## EEA1, Early endosome antigen 1, Felis catus [A0ABI7XHW7]

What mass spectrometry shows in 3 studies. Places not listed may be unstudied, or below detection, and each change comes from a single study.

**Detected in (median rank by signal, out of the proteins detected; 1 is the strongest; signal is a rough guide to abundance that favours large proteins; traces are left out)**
renal cortex [#250 of 2600 (1 study)]
renal medulla [#640 of 2400 (1 study)]
brain [#650 of 1300 (1 study)]
oocytes [#1700 of 3200 (1 study)]